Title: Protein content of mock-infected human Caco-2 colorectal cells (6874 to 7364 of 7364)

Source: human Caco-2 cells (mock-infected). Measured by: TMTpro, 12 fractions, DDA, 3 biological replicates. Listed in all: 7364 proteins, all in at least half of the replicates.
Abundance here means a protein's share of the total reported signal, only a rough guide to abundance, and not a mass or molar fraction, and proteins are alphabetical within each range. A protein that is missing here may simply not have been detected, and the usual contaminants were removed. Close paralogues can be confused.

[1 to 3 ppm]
gene	accession	protein
ADAM8	P78325	Disintegrin and metalloproteinase domain-containing protein 8
AKAP11	Q9UKA4	A-kinase anchor protein 11
ALKBH3	Q96Q83	Alpha-ketoglutarate-dependent dioxygenase alkB homolog 3
ANKS3	Q6ZW76	Ankyrin repeat and SAM domain-containing protein 3
AP4B1	Q9Y6B7	AP-4 complex subunit beta-1
BPGM	P07738	Bisphosphoglycerate mutase
CADM4	Q8NFZ8	Cell adhesion molecule 4
CDT1	Q9H211	DNA replication factor Cdt1
DUSP9	Q99956	Dual specificity protein phosphatase 9
FBLIM1	Q8WUP2	Filamin-binding LIM protein 1
FBXO17	Q96EF6	F-box only protein 17
FGFR3	P22607	Fibroblast growth factor receptor 3
FRMD6	Q96NE9	FERM domain-containing protein 6
FUT11	Q495W5	GDP-fucose protein O-fucosyltransferase 4
HAL	P42357	Histidine ammonia-lyase
HLA-E	P13747	HLA class I histocompatibility antigen, alpha chain E
IFT27	Q9BW83	Intraflagellar transport protein 27 homolog
INSR	P06213	Insulin receptor
KIAA1191	Q96A73	Putative monooxygenase p33MONOX
KPNA5	O15131	Importin subunit alpha-6
LEPROT	O15243	Leptin receptor gene-related protein
MAP3K11	Q16584	Mitogen-activated protein kinase kinase kinase 11
MAP4K2	Q12851	Mitogen-activated protein kinase kinase kinase kinase 2
MINDY2	Q8NBR6	Ubiquitin carboxyl-terminal hydrolase MINDY-2
MOB3A	Q96BX8	MOB kinase activator 3A
N4BP3	O15049	NEDD4-binding protein 3
NEBL	O76041	Nebulette
NOTCH1	P46531	Neurogenic locus notch homolog protein 1
NSUN6	Q8TEA1	tRNA (cytosine(72)-C(5))-methyltransferase NSUN6
OTUD7A	Q8TE49	OTU domain-containing protein 7A
P3H2	Q8IVL5	Prolyl 3-hydroxylase 2
PCBP4	P57723	Poly(rC)-binding protein 4
PCGF2	P35227	Polycomb group RING finger protein 2
PGPEP1	Q9NXJ5	Pyroglutamyl-peptidase 1
POC1A	Q8NBT0	POC1 centriolar protein homolog A
POLR3H	Q9Y535	DNA-directed RNA polymerase III subunit RPC8
POTEI	P0CG38	POTE ankyrin domain family member I
PPFIA3	O75145	Liprin-alpha-3
PPP1R12B	O60237	Protein phosphatase 1 regulatory subunit 12B
PTPN21	Q16825	Tyrosine-protein phosphatase non-receptor type 21
RPAP2	Q8IXW5	Putative RNA polymerase II subunit B1 CTD phosphatase RPAP2
SLC31A1	O15431	High affinity copper uptake protein 1
SNAPC3	Q92966	snRNA-activating protein complex subunit 3
ST3GAL1	Q11201	CMP-N-acetylneuraminate-beta-galactosamide-alpha-2,3-sialyltransferase 1
STXBP4	Q6ZWJ1	Syntaxin-binding protein 4
TNRC6A	Q8NDV7	Trinucleotide repeat-containing gene 6A protein
TRIM11	Q96F44	E3 ubiquitin-protein ligase TRIM11
TRIM4	Q9C037	E3 ubiquitin-protein ligase TRIM4
TRIM41	Q8WV44	E3 ubiquitin-protein ligase TRIM41
TRIM59	Q8IWR1	Tripartite motif-containing protein 59
TRMT11	Q7Z4G4	tRNA (guanine(10)-N(2))-methyltransferase TRMT11
TRMT2B	Q96GJ1	tRNA (uracil-5-)-methyltransferase homolog B
TTMP	Q5BVD1	TPA-induced transmembrane protein
VPS13B	Q7Z7G8	Intermembrane lipid transfer protein VPS13B
YOD1	Q5VVQ6	Ubiquitin thioesterase OTU1
ZFYVE1	Q9HBF4	Zinc finger FYVE domain-containing protein 1
ZFYVE26	Q68DK2	Zinc finger FYVE domain-containing protein 26
ZNF66	Q6ZN08	Zinc finger protein 66

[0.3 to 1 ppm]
gene	accession	protein
ABCA2	Q9BZC7	ATP-binding cassette sub-family A member 2
AFF1	P51825	AF4/FMR2 family member 1
AKR7A3	O95154	Aldo-keto reductase family 7 member A3
AKT3	Q9Y243	RAC-gamma serine/threonine-protein kinase
ALDH3B1	P43353	Aldehyde dehydrogenase family 3 member B1
ALKBH4	Q9NXW9	Alpha-ketoglutarate-dependent dioxygenase alkB homolog 4
ALS2	Q96Q42	Alsin
ANKIB1	Q9P2G1	Ankyrin repeat and IBR domain-containing protein 1
ARHGEF35	A5YM69	Rho guanine nucleotide exchange factor 35
ATF6	P18850	Cyclic AMP-dependent transcription factor ATF-6 alpha
ATG101	Q9BSB4	Autophagy-related protein 101
ATP1A2	P50993	Sodium/potassium-transporting ATPase subunit alpha-2
ATP2A1	O14983	Sarcoplasmic/endoplasmic reticulum calcium ATPase 1
ATXN7	O15265	Ataxin-7
AXIN1	O15169	Axin-1
BICDL2	A1A5D9	BICD family-like cargo adapter 2
BRAF	P15056	Serine/threonine-protein kinase B-raf
C2CD2	Q9Y426	C2 domain-containing protein 2
C3orf33	Q6P1S2	Protein C3orf33
CALR3	Q96L12	Calreticulin-3
CAND2	O75155	Cullin-associated NEDD8-dissociated protein 2
CARD10	Q9BWT7	Caspase recruitment domain-containing protein 10
CARD11	Q9BXL7	Caspase recruitment domain-containing protein 11
CCDC174	Q6PII3	Coiled-coil domain-containing protein 174
CCDC57	Q2TAC2	Coiled-coil domain-containing protein 57
CCDC9B	Q6ZUT6	Coiled-coil domain-containing protein 9B
CD69	Q07108	Early activation antigen CD69
CDC42EP3	Q9UKI2	Cdc42 effector protein 3
CDCA7	Q9BWT1	Cell division cycle-associated protein 7
CDH2	P19022	Cadherin-2
CDK10	Q15131	Cyclin-dependent kinase 10
CDK19	Q9BWU1	Cyclin-dependent kinase 19
CDKN1B	P46527	Cyclin-dependent kinase inhibitor 1B
CENPN	Q96H22	Centromere protein N
CEP78	Q5JTW2	Centrosomal protein of 78 kDa
CERS5	Q8N5B7	Ceramide synthase 5
CHI3L1	P36222	Chitinase-3-like protein 1
CHST12	Q9NRB3	Carbohydrate sulfotransferase 12
CHSY1	Q86X52	Chondroitin sulfate synthase 1
CLDN6	P56747	Claudin-6
CLK4	Q9HAZ1	Dual specificity protein kinase CLK4
CLN8	Q9UBY8	Protein CLN8
CLSPN	Q9HAW4	Claspin
CNOT8	Q9UFF9	CCR4-NOT transcription complex subunit 8
COP1	Q8NHY2	E3 ubiquitin-protein ligase COP1
CPNE4	Q96A23	Copine-4
CPQ	Q9Y646	Carboxypeptidase Q
CSNK1G1	Q9HCP0	Casein kinase I isoform gamma-1
CSNK1G2	P78368	Casein kinase I isoform gamma-2
CSPP1	Q1MSJ5	Centrosome and spindle pole-associated protein 1
CST4	P01036	Cystatin-S
CTAGE1	Q96RT6	cTAGE family member 2
CTNND2	Q9UQB3	Catenin delta-2
DBNDD1	Q9H9R9	Dysbindin domain-containing protein 1
DCAF15	Q66K64	DDB1- and CUL4-associated factor 15
DCLRE1A	Q6PJP8	DNA cross-link repair 1A protein
DDX60	Q8IY21	Probable ATP-dependent RNA helicase DDX60
DDX60L	Q5H9U9	Probable ATP-dependent RNA helicase DDX60-like
DENND6A	Q8IWF6	Protein DENND6A
DES	P17661	Desmin
DESI2	Q9BSY9	Deubiquitinase DESI2
DGCR8	Q8WYQ5	Microprocessor complex subunit DGCR8
DHX40	Q8IX18	Probable ATP-dependent RNA helicase DHX40
DISC1	Q9NRI5	Disrupted in schizophrenia 1 protein
DISP2	A7MBM2	Protein dispatched homolog 2
DNLZ	Q5SXM8	DNL-type zinc finger protein
DOK4	Q8TEW6	Docking protein 4
DONSON	Q9NYP3	Protein downstream neighbor of Son
DTWD2	Q8NBA8	tRNA-uridine aminocarboxypropyltransferase 2
DUS1L	Q6P1R4	tRNA-dihydrouridine(16/17) synthase [NAD(P)(+)]-like
E4F1	Q66K89	Transcription factor E4F1
ECM1	Q16610	Extracellular matrix protein 1
EEF1A1P5	Q5VTE0	Putative elongation factor 1-alpha-like 3
EFR3B	Q9Y2G0	Protein EFR3 homolog B
EIF4EBP1	Q13541	Eukaryotic translation initiation factor 4E-binding protein 1
ELL2	O00472	RNA polymerase II elongation factor ELL2
ELP4	Q96EB1	Elongator complex protein 4
ENTPD4	Q9Y227	Ectonucleoside triphosphate diphosphohydrolase 4
ENTPD5	O75356	Nucleoside diphosphate phosphatase ENTPD5
EPG5	Q9HCE0	Ectopic P granules protein 5 homolog
EPHB3	P54753	Ephrin type-B receptor 3
ERO1B	Q86YB8	ERO1-like protein beta
EZH1	Q92800	Histone-lysine N-methyltransferase EZH1
FAS	P25445	Tumor necrosis factor receptor superfamily member 6
FASTKD3	Q14CZ7	FAST kinase domain-containing protein 3, mitochondrial
FBXL4	Q9UKA2	F-box/LRR-repeat protein 4
FBXL6	Q8N531	F-box/LRR-repeat protein 6
FBXL8	Q96CD0	F-box/LRR-repeat protein 8
FERRY3	Q9NQ89	Ferry endosomal RAB5 effector complex subunit 3
FGF2	P09038	Fibroblast growth factor 2
FGFR4	P22455	Fibroblast growth factor receptor 4
FHL1	Q13642	Four and a half LIM domains protein 1
FMNL3	Q8IVF7	Formin-like protein 3
FPGT	O14772	Fucose-1-phosphate guanylyltransferase
FUOM	A2VDF0	Fucose mutarotase
FURIN	P09958	Furin
GABRP	O00591	Gamma-aminobutyric acid receptor subunit pi
GASK1B	Q6UWH4	Golgi-associated kinase 1B
GEN1	Q17RS7	Flap endonuclease GEN homolog 1
GFOD2	Q3B7J2	Glucose-fructose oxidoreductase domain-containing protein 2
GLTPD2	A6NH11	Glycolipid transfer protein domain-containing protein 2
GMEB1	Q9Y692	Glucocorticoid modulatory element-binding protein 1
GNAO1	P09471	Guanine nucleotide-binding protein G(o) subunit alpha
GNPTG	Q9UJJ9	N-acetylglucosamine-1-phosphotransferase subunit gamma
GON4L	Q3T8J9	GON-4-like protein
GPC4	O75487	Glypican-4
GPN2	Q9H9Y4	GPN-loop GTPase 2
GSDMB	Q8TAX9	Gasdermin-B
HASPIN	Q8TF76	Serine/threonine-protein kinase haspin
HAUS2	Q9NVX0	HAUS augmin-like complex subunit 2
HAUS5	O94927	HAUS augmin-like complex subunit 5
HCFC2	Q9Y5Z7	Host cell factor 2
HES1	Q14469	Transcription factor HES-1
HEXIM2	Q96MH2	Protein HEXIM2
HFE	Q30201	Hereditary hemochromatosis protein
HLA-F	P30511	HLA class I histocompatibility antigen, alpha chain F
HYI	Q5T013	Putative hydroxypyruvate isomerase
ICA1	Q05084	Islet cell autoantigen 1
ICE1	Q9Y2F5	Little elongation complex subunit 1
IFT52	Q9Y366	Intraflagellar transport protein 52 homolog
IGFBP3	P17936	Insulin-like growth factor-binding protein 3
IKZF2	Q9UKS7	Zinc finger protein Helios
IMPACT	Q9P2X3	Protein IMPACT
ING4	Q9UNL4	Inhibitor of growth protein 4
INO80D	Q53TQ3	INO80 complex subunit D
IPMK	Q8NFU5	Inositol polyphosphate multikinase
IQCJ-SCHIP1	B3KU38	IQCJ-SCHIP1 readthrough transcript protein
IRF6	O14896	Interferon regulatory factor 6
ITM2C	Q9NQX7	Integral membrane protein 2C
JADE3	Q92613	Protein Jade-3
JMY	Q8N9B5	Junction-mediating and -regulatory protein
KANSL1	Q7Z3B3	KAT8 regulatory NSL complex subunit 1
KATNIP	O60303	Katanin-interacting protein
KBTBD11	O94819	Kelch repeat and BTB domain-containing protein 11
KCTD1	Q719H9	BTB/POZ domain-containing protein KCTD1
KCTD12	Q96CX2	BTB/POZ domain-containing protein KCTD12
KCTD2	Q14681	BTB/POZ domain-containing protein KCTD2
KCTD21	Q4G0X4	BTB/POZ domain-containing protein KCTD21
KDM5C	P41229	Lysine-specific demethylase 5C
KIAA0930	Q6ICG6	Uncharacterized protein KIAA0930
KIF13A	Q9H1H9	Kinesin-like protein KIF13A
KLHDC7A	Q5VTJ3	Kelch domain-containing protein 7A
KRCC1	Q9NPI7	Lysine-rich coiled-coil protein 1
KRTCAP3	Q53RY4	Keratinocyte-associated protein 3
LAGE3	Q14657	EKC/KEOPS complex subunit LAGE3
LDHD	Q86WU2	Probable D-lactate dehydrogenase, mitochondrial
LEF1	Q9UJU2	Lymphoid enhancer-binding factor 1
LENG9	Q96B70	Leukocyte receptor cluster member 9
LIPE	Q05469	Hormone-sensitive lipase
LMF1	Q96S06	Lipase maturation factor 1
LRIG1	Q96JA1	Leucine-rich repeats and immunoglobulin-like domains protein 1
LRRC8B	Q6P9F7	Volume-regulated anion channel subunit LRRC8B
LYRM2	Q9NU23	LYR motif-containing protein 2
MBD6	Q96DN6	Methyl-CpG-binding domain protein 6
MCL1	Q07820	Induced myeloid leukemia cell differentiation protein Mcl-1
MCM8	Q9UJA3	DNA helicase MCM8
MCTP2	Q6DN12	Multiple C2 and transmembrane domain-containing protein 2
MECOM	Q03112	Histone-lysine N-methyltransferase MECOM
MED11	Q9P086	Mediator of RNA polymerase II transcription subunit 11
MEGF8	Q7Z7M0	Multiple epidermal growth factor-like domains protein 8
MGAT4A	Q9UM21	Alpha-1,3-mannosyl-glycoprotein 4-beta-N-acetylglucosaminyltransferase A
MINDY1	Q8N5J2	Ubiquitin carboxyl-terminal hydrolase MINDY-1
MIS18A	Q9NYP9	Protein Mis18-alpha
MREG	Q8N565	Melanoregulin
MRPS18C	Q9Y3D5	Small ribosomal subunit protein bS18m
MTRF1L	Q9UGC7	Peptide chain release factor 1-like, mitochondrial
MUC1	P15941	Mucin-1
MUS81	Q96NY9	Structure-specific endonuclease subunit MUS81
MUTYH	Q9UIF7	Adenine DNA glycosylase
MX2	P20592	Interferon-induced GTP-binding protein Mx2
MYL3	P08590	Myosin light chain 3
MYL6B	P14649	Myosin light chain 6B
MYPOP	Q86VE0	Myb-related transcription factor, partner of profilin
NAB1	Q13506	NGFI-A-binding protein 1
NAPB	Q9H115	Beta-soluble NSF attachment protein
NEDD9	Q14511	Enhancer of filamentation 1
NEFL	P07196	Neurofilament light polypeptide
NEFM	P07197	Neurofilament medium polypeptide
NETO2	Q8NC67	Neuropilin and tolloid-like protein 2
NEURL4	Q96JN8	Neuralized-like protein 4
NFKBIE	O00221	NF-kappa-B inhibitor epsilon
NPHP3	Q7Z494	Nephrocystin-3
NRG1	Q02297	Pro-neuregulin-1, membrane-bound isoform
NTAN1	Q96AB6	Protein N-terminal asparagine amidohydrolase
NTN4	Q9HB63	Netrin-4
PALMD	Q9NP74	Palmdelphin
PARP10	Q53GL7	Protein mono-ADP-ribosyltransferase PARP10
PBX1	P40424	Pre-B-cell leukemia transcription factor 1
PBX2	P40425	Pre-B-cell leukemia transcription factor 2
PCDHGB6	Q9Y5F9	Protocadherin gamma-B6
PDE3B	Q13370	cGMP-inhibited 3',5'-cyclic phosphodiesterase 3B
PDK2	Q15119	[Pyruvate dehydrogenase (acetyl-transferring)] kinase isozyme 2, mitochondrial
PEAK1	Q9H792	Inactive tyrosine-protein kinase PEAK1
PHLPP1	O60346	PH domain leucine-rich repeat-containing protein phosphatase 1
PIBF1	Q8WXW3	Progesterone-induced-blocking factor 1
PKIB	Q9C010	cAMP-dependent protein kinase inhibitor beta
PLCD1	P51178	1-phosphatidylinositol 4,5-bisphosphate phosphodiesterase delta-1
PLEKHA8	Q96JA3	Pleckstrin homology domain-containing family A member 8
PLSCR3	Q9NRY6	Phospholipid scramblase 3
PMM1	Q92871	Phosphomannomutase 1
PNPLA4	P41247	Patatin-like phospholipase domain-containing protein 4
POLG2	Q9UHN1	DNA polymerase subunit gamma-2
POT1	Q9NUX5	Protection of telomeres protein 1
PPP2R5B	Q15173	Serine/threonine-protein phosphatase 2A 56 kDa regulatory subunit beta isoform
PPP3CB	P16298	Serine/threonine-protein phosphatase 2B catalytic subunit beta isoform
PPTC7	Q8NI37	Protein phosphatase PTC7 homolog
PRKAB2	O43741	5'-AMP-activated protein kinase subunit beta-2
PRKD1	Q15139	Serine/threonine-protein kinase D1
PRMT6	Q96LA8	Protein arginine N-methyltransferase 6
PRMT9	Q6P2P2	Protein arginine N-methyltransferase 9
PRR3	P79522	Proline-rich protein 3
PSEN2	P49810	Presenilin-2
PTK6	Q13882	Protein-tyrosine kinase 6
PTOV1	Q86YD1	Prostate tumor-overexpressed gene 1 protein
PTPN9	P43378	Tyrosine-protein phosphatase non-receptor type 9
PTPRA	P18433	Receptor-type tyrosine-protein phosphatase alpha
PTPRD	P23468	Receptor-type tyrosine-protein phosphatase delta
PTPRH	Q9HD43	Receptor-type tyrosine-protein phosphatase H
PWWP2B	Q6NUJ5	PWWP domain-containing protein 2B
RAB11FIP2	Q7L804	Rab11 family-interacting protein 2
RAB2B	Q8WUD1	Ras-related protein Rab-2B
RAP1GAP2	Q684P5	Rap1 GTPase-activating protein 2
RBL2	Q08999	Retinoblastoma-like protein 2
RELB	Q01201	Transcription factor RelB
RFTN1	Q14699	Raftlin
RFX7	Q2KHR2	DNA-binding protein RFX7
RGPD1	P0DJD0	RANBP2-like and GRIP domain-containing protein 1
RIC1	Q4ADV7	Guanine nucleotide exchange factor subunit RIC1
RILP	Q96NA2	Rab-interacting lysosomal protein
RND3	P61587	Rho-related GTP-binding protein RhoE
RPGRIP1L	Q68CZ1	Protein fantom
RPP25L	Q8N5L8	Ribonuclease P protein subunit p25-like protein
RSAD1	Q9HA92	Radical S-adenosyl methionine domain-containing protein 1, mitochondrial
RTL8A	Q9BWD3	Retrotransposon Gag-like protein 8A
SAC3D1	A6NKF1	SAC3 domain-containing protein 1
SACS	Q9NZJ4	Sacsin
SCGB2A1	O75556	Mammaglobin-B
SDCBP2	Q9H190	Syntenin-2
SDCCAG8	Q86SQ7	Serologically defined colon cancer antigen 8
SECISBP2	Q96T21	Selenocysteine insertion sequence-binding protein 2
SECISBP2L	Q93073	Selenocysteine insertion sequence-binding protein 2-like
SEMA4G	Q9NTN9	Semaphorin-4G
SEPHS2	Q99611	Selenide, water dikinase 2
SH3RF1	Q7Z6J0	E3 ubiquitin-protein ligase SH3RF1
SH3TC2	Q8TF17	SH3 domain and tetratricopeptide repeat-containing protein 2
SHROOM1	Q2M3G4	Protein Shroom1
SHROOM4	Q9ULL8	Protein Shroom4
SIRT6	Q8N6T7	NAD-dependent protein deacylase sirtuin-6
SIX4	Q9UIU6	Homeobox protein SIX4
SKI	P12755	Ski oncogene
SLC23A2	Q9UGH3	Solute carrier family 23 member 2
SLC25A16	P16260	Solute carrier family 25 member 16
SLC25A21	Q9BQT8	Mitochondrial 2-oxodicarboxylate carrier
SLC25A33	Q9BSK2	Solute carrier family 25 member 33
SLC25A36	Q96CQ1	Solute carrier family 25 member 36
SLC36A1	Q7Z2H8	Proton-coupled amino acid transporter 1
SLC43A3	Q8NBI5	Equilibrative nucleobase transporter 1
SLC4A8	Q2Y0W8	Electroneutral sodium bicarbonate exchanger 1
SLC50A1	Q9BRV3	Sugar transporter SWEET1
SLCO3A1	Q9UIG8	Solute carrier organic anion transporter family member 3A1
SLFN11	Q7Z7L1	Schlafen family member 11
SMARCD3	Q6STE5	SWI/SNF-related matrix-associated actin-dependent regulator of chromatin subfamily D member 3
SMYD4	Q8IYR2	Protein-lysine N-methyltransferase SMYD4
SNAPC4	Q5SXM2	snRNA-activating protein complex subunit 4
SNAPC5	O75971	snRNA-activating protein complex subunit 5
SNX11	Q9Y5W9	Sorting nexin-11
SNX19	Q92543	Sorting nexin-19
SPHK2	Q9NRA0	Sphingosine kinase 2
SPIRE1	Q08AE8	Protein spire homolog 1
SPOP	O43791	Speckle-type POZ protein
SRD5A3	Q9H8P0	Polyprenal reductase
ST6GALNAC1	Q9NSC7	Alpha-N-acetylgalactosaminide alpha-2,6-sialyltransferase 1
ST7	Q9NRC1	Suppressor of tumorigenicity 7 protein
STING1	Q86WV6	Stimulator of interferon genes protein
STK16	O75716	Serine/threonine-protein kinase 16
STK25	O00506	Serine/threonine-protein kinase 25
STON2	Q8WXE9	Stonin-2
STYK1	Q6J9G0	Tyrosine-protein kinase STYK1
SYNE4	Q8N205	Nesprin-4
SYNM	O15061	Synemin
TAB3	Q8N5C8	TGF-beta-activated kinase 1 and MAP3K7-binding protein 3
TADA2A	O75478	Transcriptional adapter 2-alpha
TAGLN3	Q9UI15	Transgelin-3
TAPT1	Q6NXT6	Transmembrane anterior posterior transformation protein 1 homolog
TARS3	A2RTX5	Threonine--tRNA ligase 2, cytoplasmic
TCEAL1	Q15170	Transcription elongation factor A protein-like 1
TECPR2	O15040	Tectonin beta-propeller repeat-containing protein 2
TEPSIN	Q96N21	AP-4 complex accessory subunit Tepsin
TFDP2	Q14188	Transcription factor Dp-2
TGFBR2	P37173	TGF-beta receptor type-2
TICRR	Q7Z2Z1	Treslin
TMC5	Q6UXY8	Transmembrane channel-like protein 5
TMC7	Q7Z402	Transmembrane channel-like protein 7
TMCO6	Q96DC7	Transmembrane and coiled-coil domain-containing protein 6
TMEM106C	Q9BVX2	Transmembrane protein 106C
TMEM128	Q5BJH2	Transmembrane protein 128
TMEM129	A0AVI4	E3 ubiquitin-protein ligase TM129
TMEM132A	Q24JP5	Transmembrane protein 132A
TMEM143	Q96AN5	Transmembrane protein 143
TMEM39B	Q9GZU3	Transmembrane protein 39B
TMEM94	Q12767	Transmembrane protein 94
TMTC2	Q8N394	Protein O-mannosyl-transferase TMTC2
TNFAIP2	Q03169	Tumor necrosis factor alpha-induced protein 2
TNIP2	Q8NFZ5	TNFAIP3-interacting protein 2
TNKS	O95271	Poly [ADP-ribose] polymerase tankyrase-1
TNRC18	O15417	Trinucleotide repeat-containing gene 18 protein
TOP1MT	Q969P6	DNA topoisomerase I, mitochondrial
TPST2	O60704	Protein-tyrosine sulfotransferase 2
TRAF6	Q9Y4K3	TNF receptor-associated factor 6
TTC31	Q49AM3	Tetratricopeptide repeat protein 31
TTF1	Q15361	Transcription termination factor 1
TYMP	P19971	Thymidine phosphorylase
UBL3	O95164	Ubiquitin-like protein 3
UBL7	Q96S82	Ubiquitin-like protein 7
UBXN2B	Q14CS0	UBX domain-containing protein 2B
ULK3	Q6PHR2	Serine/threonine-protein kinase ULK3
UNC93B1	Q9H1C4	Protein unc-93 homolog B1
USP9Y	O00507	Ubiquitin carboxyl-terminal hydrolase 9Y
VGLL4	Q14135	Transcription cofactor vestigial-like protein 4
WASH6P	Q9NQA3	WAS protein family homolog 6
WDR53	Q7Z5U6	WD repeat-containing protein 53
YY1AP1	Q9H869	YY1-associated protein 1
ZBTB24	O43167	Zinc finger and BTB domain-containing protein 24
ZMAT5	Q9UDW3	Zinc finger matrin-type protein 5
ZMYM1	Q5SVZ6	Zinc finger MYM-type protein 1
ZNF141	Q15928	Zinc finger protein 141
ZNF174	Q15697	Zinc finger protein 174
ZNF276	Q8N554	Zinc finger protein 276
ZNF316	A6NFI3	Zinc finger protein 316
ZNF362	Q5T0B9	Zinc finger protein 362
ZNF503	Q96F45	Zinc finger protein 503
ZNF516	Q92618	Zinc finger protein 516
ZNF646	O15015	Zinc finger protein 646
ZNF816	Q0VGE8	Zinc finger protein 816
ZNRF2	Q8NHG8	E3 ubiquitin-protein ligase ZNRF2
ZSWIM8	A7E2V4	Zinc finger SWIM domain-containing protein 8

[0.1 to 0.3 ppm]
gene_name	accession	protein
ACTBL2	Q562R1	Beta-actin-like protein 2
ADAM15	Q13444	Disintegrin and metalloproteinase domain-containing protein 15
ALPI	P09923	Intestinal-type alkaline phosphatase
ATL1	Q8WXF7	Atlastin-1
BCL7A	Q4VC05	B-cell CLL/lymphoma 7 protein family member A
CBFA2T2	O43439	Protein CBFA2T2
CDC6	Q99741	Cell division control protein 6 homolog
CDIN1	Q9Y2V0	CDAN1-interacting nuclease 1
CDK8	P49336	Cyclin-dependent kinase 8
CFAP410	O43822	Cilia- and flagella-associated protein 410
CHD5	Q8TDI0	Chromodomain-helicase-DNA-binding protein 5
CNNM2	Q9H8M5	Metal transporter CNNM2
CNOT6	Q9ULM6	CCR4-NOT transcription complex subunit 6
CRTC3	Q6UUV7	CREB-regulated transcription coactivator 3
CTDNEP1	O95476	CTD nuclear envelope phosphatase 1
CUEDC1	Q9NWM3	CUE domain-containing protein 1
CYP4V2	Q6ZWL3	Cytochrome P450 4V2
DDX11	Q96FC9	ATP-dependent DNA helicase DDX11
DPF1	Q92782	Zinc finger protein neuro-d4
DYNC2I2	Q96EX3	Cytoplasmic dynein 2 intermediate chain 2
GATM	P50440	Glycine amidinotransferase, mitochondrial
GMPR	P36959	GMP reductase 1
GPSM1	Q86YR5	G-protein-signaling modulator 1
HEATR6	Q6AI08	HEAT repeat-containing protein 6
HECW2	Q9P2P5	E3 ubiquitin-protein ligase HECW2
HERPUD2	Q9BSE4	Homocysteine-responsive endoplasmic reticulum-resident ubiquitin-like domain member 2 protein
KDELR1	P24390	ER lumen protein-retaining receptor 1
KDM5D	Q9BY66	Lysine-specific demethylase 5D
KIF18A	Q8NI77	Kinesin-like protein KIF18A
LATS1	O95835	Serine/threonine-protein kinase LATS1
LGALS7	P47929	Galectin-7
LTO1	Q8WV07	Protein LTO1 homolog
MAF1	Q9H063	Repressor of RNA polymerase III transcription MAF1 homolog
MAST1	Q9Y2H9	Microtubule-associated serine/threonine-protein kinase 1
MGAM2	Q2M2H8	Probable maltase-glucoamylase 2
MSL3B	P0C860	MSL complex subunit 3B
MTCL3	Q5TF21	Microtubule cross-linking factor 3
MTFR2	Q6P444	Mitochondrial fission regulator 2
MYH11	P35749	Myosin-11
MYH4	Q9Y623	Myosin-4
NCALD	P61601	Neurocalcin-delta
NCOA1	Q15788	Nuclear receptor coactivator 1
PARD6A	Q9NPB6	Partitioning defective 6 homolog alpha
PCDHGA9	Q9Y5G4	Protocadherin gamma-A9
PCSK5	Q92824	Proprotein convertase subtilisin/kexin type 5
PIAS2	O75928	E3 SUMO-protein ligase PIAS2
PIP5K1C	O60331	Phosphatidylinositol 4-phosphate 5-kinase type-1 gamma
PLTP	P55058	Phospholipid transfer protein
PPP1R13B	Q96KQ4	Apoptosis-stimulating of p53 protein 1
PRDM15	P57071	PR domain zinc finger protein 15
PRSS35	Q8N3Z0	Inactive serine protease 35
PRTG	Q2VWP7	Protogenin
PTAR1	Q7Z6K3	Protein prenyltransferase alpha subunit repeat-containing protein 1
RGP1	Q92546	RAB6A-GEF complex partner protein 2
RNF138	Q8WVD3	E3 ubiquitin-protein ligase RNF138
RPS6KC1	Q96S38	Ribosomal protein S6 kinase delta-1
SH3BP5	O60239	SH3 domain-binding protein 5
SMAD1	Q15797	Mothers against decapentaplegic homolog 1
SZT2	Q5T011	KICSTOR complex protein SZT2
TFEB	P19484	Transcription factor EB
TMCC1	O94876	Transmembrane and coiled-coil domains protein 1
TNFRSF10A	O00220	Tumor necrosis factor receptor superfamily member 10A
UBXN8	O00124	UBX domain-containing protein 8
UQCRFS1P1	P0C7P4	Putative cytochrome b-c1 complex subunit Rieske-like protein 1
UXT	Q9UBK9	Protein UXT
VPS54	Q9P1Q0	Vacuolar protein sorting-associated protein 54
VSNL1	P62760	Visinin-like protein 1
ZMIZ1	Q9ULJ6	Zinc finger MIZ domain-containing protein 1

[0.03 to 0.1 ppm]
gene	protein_id	protein_name
ABCB4	P21439	Phosphatidylcholine translocator ABCB4
ACSS3	Q9H6R3	Acyl-CoA synthetase short-chain family member 3, mitochondrial
AK5	Q9Y6K8	Adenylate kinase isoenzyme 5
ANKRD12	Q6UB98	Ankyrin repeat domain-containing protein 12
ARHGAP44	Q17R89	Rho GTPase-activating protein 44
CA12	O43570	Carbonic anhydrase 12
CAMK2B	Q13554	Calcium/calmodulin-dependent protein kinase type II subunit beta
CEP290	O15078	Centrosomal protein of 290 kDa
ENTPD6	O75354	Ectonucleoside triphosphate diphosphohydrolase 6
KAT2B	Q92831	Histone acetyltransferase KAT2B
KDELR2	P33947	ER lumen protein-retaining receptor 2
KLHDC3	Q9BQ90	Kelch domain-containing protein 3
MFSD6	Q6ZSS7	Major facilitator superfamily domain-containing protein 6
MVB12B	Q9H7P6	Multivesicular body subunit 12B
NDUFAF5	Q5TEU4	Arginine-hydroxylase NDUFAF5, mitochondrial
NXT2	Q9NPJ8	NTF2-related export protein 2
OSBP2	Q969R2	Oxysterol-binding protein 2
PNPLA7	Q6ZV29	Patatin-like phospholipase domain-containing protein 7
POTEF	A5A3E0	POTE ankyrin domain family member F
RANBP17	Q9H2T7	Ran-binding protein 17
RFX3	P48380	Transcription factor RFX3
SH3PXD2A	Q5TCZ1	SH3 and PX domain-containing protein 2A
TFDP1	Q14186	Transcription factor Dp-1
UBE2E3	Q969T4	Ubiquitin-conjugating enzyme E2 E3
WDR35	Q9P2L0	WD repeat-containing protein 35

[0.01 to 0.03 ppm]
gene	accession	name
AP3B2	Q13367	AP-3 complex subunit beta-2
ARMC5	Q96C12	Armadillo repeat-containing protein 5
COLGALT2	Q8IYK4	Procollagen galactosyltransferase 2
POTEKP	Q9BYX7	Putative beta-actin-like protein 3